**Ile-Asn**

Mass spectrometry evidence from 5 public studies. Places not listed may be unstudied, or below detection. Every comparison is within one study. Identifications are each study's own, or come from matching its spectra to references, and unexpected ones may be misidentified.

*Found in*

cultured cells (Eggerthella lenta) | 1 study
cultured cells (Fusobacterium nucleatum) | 1 study
jejunum lumen (Homo sapiens) | 1 study
intestinal lumen (Homo sapiens) | 1 study
stool (Homo sapiens) | 1 study
A549 cells (Homo sapiens) | 1 study
A549 cells (Homo sapiens with Rickettsia parkeri) | 1 study
feces (microbial community with Homo sapiens) | 1 study

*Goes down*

48 h vs 6 h of growth in CHG-R medium [anaerobic liquid cultures of Eggerthella lenta (cells and medium)]: 1.5× (n=3)